terD Putative tellurium resistance protein in Yersinia pestis

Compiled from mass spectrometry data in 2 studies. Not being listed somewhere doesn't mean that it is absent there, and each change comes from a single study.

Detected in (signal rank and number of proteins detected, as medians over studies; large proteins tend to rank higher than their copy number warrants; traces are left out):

cultured cells [rank 53 of 1600 (1 study)]
flea proventriculus (Yersinia pestis with Xenopsylla cheopis) [rank 79 of 1300 (1 study)]

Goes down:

hdfR deletion vs wild type, grown at 21 °C, in Yersinia pestis KIM10+ grown in LB broth at 21 °C to mid-exponential phase: 1.5x (n=5)
hdfR deletion vs wild type, grown at 37 °C, in Yersinia pestis KIM10+ grown in LB broth at 37 °C to mid-exponential phase: 1.8x (n=5)